SCO7617 SAM-dependent methyltransferase, Streptomyces coelicolor

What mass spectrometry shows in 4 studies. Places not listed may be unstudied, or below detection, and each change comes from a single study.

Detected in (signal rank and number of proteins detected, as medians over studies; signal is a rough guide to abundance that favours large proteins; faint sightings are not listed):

cultured cells [#770 of 1900 (4 studies, 560 to 1000)]

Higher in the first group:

atrA overexpression vs empty vector, both in scbA deletion strain, 27 h [Streptomyces coelicolor A3(2) scbA deletion strains grown on solid 79NG medium]: 1.5x (n=3)

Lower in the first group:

strain 2H1A vs wild type [Streptomyces coelicolor colonies grown on SFM agar]: 2.8x (n=3)
strain 2H1I vs wild type [Streptomyces coelicolor colonies grown on SFM agar]: 2.6x (n=3)
strain 8H1B vs wild type [Streptomyces coelicolor colonies grown on SFM agar]: 3.8x (n=3)
strain 9H1A vs wild type [Streptomyces coelicolor colonies grown on SFM agar]: 2.3x (n=3)
strain 9H1B vs wild type [Streptomyces coelicolor colonies grown on SFM agar]: 4.9x (n=3)